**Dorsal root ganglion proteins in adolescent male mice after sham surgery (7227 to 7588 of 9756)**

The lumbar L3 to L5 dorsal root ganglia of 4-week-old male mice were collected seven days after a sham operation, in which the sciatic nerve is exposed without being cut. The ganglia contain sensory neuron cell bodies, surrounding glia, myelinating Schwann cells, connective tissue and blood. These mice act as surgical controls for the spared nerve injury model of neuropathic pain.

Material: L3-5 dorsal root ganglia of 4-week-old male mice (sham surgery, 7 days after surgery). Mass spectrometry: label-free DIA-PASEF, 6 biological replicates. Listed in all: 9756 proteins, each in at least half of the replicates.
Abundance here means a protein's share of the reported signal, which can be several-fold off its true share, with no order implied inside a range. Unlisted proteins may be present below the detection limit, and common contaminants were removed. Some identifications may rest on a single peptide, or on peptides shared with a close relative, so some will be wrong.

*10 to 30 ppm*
A4galt; Abhd14a; Acp5; Adipor1; Akr1c13; Alg3; Alg8; Alkbh5; Ankrd27; Anks1b; Anln; Apaf1; Apbb1ip; Aqp11; Arhgap30/Arhgap32/Arhgap33; Asic1; Astn1; Astn2; Atat1; Atf7ip; Atn1; Atpaf2; B3gnt8; B9d1.
Bap18; Bmerb1; Bmpr1a; Bri3; C1galt1c1; C2; Cacna2d2; Calhm2; Camta1; Carmil2; Cblb; Cd248; Cdc42ep3; Cdk2ap1; Cep250; Cgrrf1; Chd2; Chek1; Clec11a; Cluap1; Cnnm2; Cstpp1; Ctsg; Ctso.
Cwc27; Cyp27a1; Cystm1; Ddx51; Ddx54; Dennd2b; Dgkq; Dhx33; Dmac2; Dnajc15; Doc2a/Rph3a; Dph7; Dpy19l4; Drosha; Dvl2; Ear1/Ear2; Ebf2; Eef1akmt2; Eya3; Fam117b; Fam222b; Fam76b; Fam89b; Faxc.
Fcf1; Fem1aa; Fnip1; Ftsj3; Fxyd6; Fzd7; Gab2; Gabbr2; Gatc; Glcci1; Gmfg; Gng11; Gnptab; Grik1; Grm7; Gtf2e2; Gtf2h3; Gucy1a1; Hapln1; Hcfc2; Hook1; Ifi204; Ift74; Iftap.
Igfals; Impa2; Ing4; Ino80c; Ints10; Ints14; Iqsec3; Irak1; Irf9; Itga4; Jph1; Jund; Kcnq2; Klhl36; Kmt2b; Lage3; Lrrc4c; Ly6h; Lyz1; Map9; Mapk12; Mcfd2; Mcm4; Mcm7.
Med18; Metap1d; Mettl1; Mettl17; Mex3d; Mier1; Msrb3; Myo1g; Nacc1; Ncor1; Negr1; Nfx1; Nfyc; Nptxr; Nt5dc1; Nudt1; Nudt15; Nudt18; Oard1; Oas1a; P3h3; Pde4a/Pde4d; Pdlim3; Pecr.
Pex12; Phaf1; Phykpl; Pik3cb; Pla2g6; Plbd1; Pold2; Pole3; Poll; Polrmt; Ppp1r3f; Ppp2r2b; Prkcz; Prkrip1; Prxl2c; Pstpip2; Ptcd2; Rasl12; Rbfa; Rbl2; Rbm34; Rcbtb2; Rcl1; Rcor1.
Rel; Reln; Rftn1; Rfx1; Riox2; Ripk2; Rnaseh1; Rnaseh2b; Rnf112; Rpp25l; Rtn4rl2; Rundc1; Runx1; Rybp; S100a8; Scaf1; Scarf2; Scn4b; Sdc1; Sec22a; Sema6d; Setd1a; Setd1b; Slc2a8.
Slc6a20b; Slc7a6os; Slitrk2; Smc6; Smpdl3b; Spout1; St3gal4; St3gal6; Stk31; Stxbp4; Szrd1; Tab3; Tbc1d31; Tbxa2r; Tbxas1; Tle4; Tlk1; Tmco3; Tmem163; Tmem59; Tnfrsf21; Tpbgl; Traf2; Traf6.
Traf7; Ttc26; Ttc33; Ttc8; Ttc9b; Tti1; Ttyh2; Tusc2; Txlng; Txnip; Ube2d2b; Ube2l6; Ulk1; Unc13a/Unc13b/Unc13c; Uqcc5; Urb1; Vcpkmt; Wdfy4; Wdr35; Wdr73; Wipf1; Xiap; Yeats4; Zdhhc20.
Zdhhc7; Zeb1; Zfhx3; Znf462; Znf706; Zscan26.

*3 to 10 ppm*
Adat1; Adgra2; Akr1c18/Akr1c21; Amigo3; Aptx; Arg2; Arhgap6; Asic3; Asphd1; B3galnt1; Bach1; Bag4; Banp; Bod1/Bod1l; Brd9; C5ar1; Cbx8; Ccnk; Cd177; Cdh6; Cdk19/Cdk8.
Cilp2; Clec16a; Clmn; Clp1; Clvs2; Cmss1; Creg1; Ctdspl; Ctnnbip1; Cyp2d26; Dlgap1; Dnase2; Eps8l2; Epx; Faim2; Fktn; Gfod2; Gpr158; Gtdc1; H2-Eb1; Hps5.
Hspb11; Ift27; Ints2; Irf2; Isg20l2; Kctd6; Kdelr3; Kdm3a/Kdm3b; Kdm5a; L3hypdh; Lin9; Lrrtm4; Lyrm1; Man1a1; Mfsd3; Morc2a; Mrm3; Mrpl35; Mug2; Mup17; Myl4.
N4bp1; Nab1; Ncf1; Nek6; Nol10; Nop14; Nuak1; Odf2; Plekhb2; Plekhm3; Polr2l; Ptprn2; R3hdm2; Rab43; Ralgapa2; Ranbp17/Xpo7; Rgl1; Rnf10; Rps6ka6; Rrp1b; Rxrg.
Saa4; Selenoi; Sema4d; Sh3bgr; Slc38a7; Slc7a6; Slc8a2; Smad5; Smc2; Sox2; Syf2; Taf11; Tbc1d7; Tdp2; Ten1; Tmcc1; Tmem101; Tmem14c; Tmem208; Tmem219; Tmub2.
Tnc; Tpd52l1; Trmt61a; Trpc3; Uba52; Ube2w; Usp11; Usp40; Utp4; Wdr20; Zhx1.